Title: Choline dehydrogenase (CHDH), Sus scrofa [A0A286ZM06]

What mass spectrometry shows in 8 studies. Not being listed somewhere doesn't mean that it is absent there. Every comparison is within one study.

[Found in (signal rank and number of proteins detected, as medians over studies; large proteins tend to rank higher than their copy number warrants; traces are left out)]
- sperm | #270 of 1700 (1 study)
- sperm | #290 of 1500 (2 studies, 180 to 410)
- kidney | #480 of 3300 (1 study)
- liver | #830 of 3700 (2 studies, 440 to 1200)
- pancreas | #2500 of 6900 (1 study)
- endometrium | #3400 of 5100 (1 study)

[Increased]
- liver of 3-day-old wild-type piglets | born to hyperglycemic mothers vs born to normoglycemic mothers | 1.8× (n=9)